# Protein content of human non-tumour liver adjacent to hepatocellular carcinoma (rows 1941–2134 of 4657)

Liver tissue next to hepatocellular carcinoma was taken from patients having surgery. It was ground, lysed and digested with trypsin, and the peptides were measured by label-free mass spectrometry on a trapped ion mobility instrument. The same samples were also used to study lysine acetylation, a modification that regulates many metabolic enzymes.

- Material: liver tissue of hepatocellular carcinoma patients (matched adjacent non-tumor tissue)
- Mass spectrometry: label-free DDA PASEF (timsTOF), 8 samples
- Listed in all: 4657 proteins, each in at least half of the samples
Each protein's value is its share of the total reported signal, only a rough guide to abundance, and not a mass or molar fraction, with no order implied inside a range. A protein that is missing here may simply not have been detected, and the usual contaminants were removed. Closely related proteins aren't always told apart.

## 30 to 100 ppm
- ABCA8
- ABCB1
- ACAD8
- ACBD3
- ACTBL2
- AGPAT3
- AHSA1
- AKAP12
- ANXA13
- ANXA3
- AP3B1
- APOL3
- APOO
- ARFGEF2
- ARPC5L
- AS3MT
- ATAD1
- ATP5IF1
- ATP5MJ
- ATP6V1C1
- ATP6V1E1
- BAG6
- BID
- BIN1
- BPGM
- C2
- C6
- CAPG
- CAPN5
- CAPRIN1
- CBX3
- CCDC22
- CD74
- CDC37
- CDC42BPB
- CKB
- CLCC1
- CLPB
- CLTA
- COA3
- COL4A1
- COLGALT1
- COQ6
- COX7A2L
- CSK
- CSNK2A1
- CTSH
- CTSL
- CUL1
- CYP2J2
- CYTH1
- DARS2
- DDX46
- DERA
- DGAT1
- DHRS2
- DHRS3
- DIDO1
- DKC1
- DNAJA3
- DPM1
- DYNC1LI1
- DYNC1LI2
- DYNLL1
- EIF4G2
- ELAVL1
- EMC1
- EMD
- EPB42
- ESYT2
- EXOC2
- F13A1
- FAM98B
- FHL2
- FKBP15
- FYCO1
- GMDS
- GNA13
- GNAQ
- GYG1
- H2BC21
- HDAC1
- HNRNPA0
- HPCAL1
- HSCB
- IFI16
- IFIT3
- IGKV2D-29
- IGKV3-20
- ITGA4
- KDSR
- KHDRBS1
- KLC4
- KLKB1
- LAMB2
- LAMC1
- LAMTOR5
- LSM2
- M6PR
- MAN2C1
- MAP2K2
- MARCHF5
- MARCKS
- MAVS
- MCTS1
- ME1
- METAP1
- MSRB2
- MZB1
- NAGA
- NAGS
- NAP1L1
- NDUFA6
- NDUFA7
- NDUFB5
- NDUFS4
- NDUFS7
- NEK9
- NFS1
- NHLRC2
- NID1
- NME3
- NPLOC4
- NRDC
- NUP155
- OSTF1
- OXSR1
- PBDC1
- PCTP
- PDCD4
- PDXP
- PIK3AP1
- PLIN2
- PLOD3
- PRKCA
- PRPS2
- PSMB9
- PSMD8
- PTGFRN
- PTPN23
- PYCARD
- RAB1B
- RAB5B
- RABGGTA
- RAD21
- RAI14
- RALY
- RAP2B
- RBM8A
- ROCK1
- RPA1
- RPL26
- RPL34
- RPS27L
- SART3
- SCYL1
- SEC11A
- SEC14L4
- SEC23B
- SERPINF1
- SFXN5
- SGPL1
- SLC22A9
- SLC39A14
- SLCO2B1
- SNX3
- SPCS3
- SRI
- SRSF3
- SSR3
- STXBP2
- SULT1B1
- SUMO2
- SUN2
- SYNE1
- SYPL1
- SYVN1
- TBXAS1
- THOC7
- THRAP3
- TIMM9
- TJP2
- TM9SF4
- TMBIM6
- TPD52
- TRAM1
- TRPM3
- TSTD1
- TUBB6
- UBE2M
- UBE4A
- UGT1A3
- WDR44
- XPNPEP3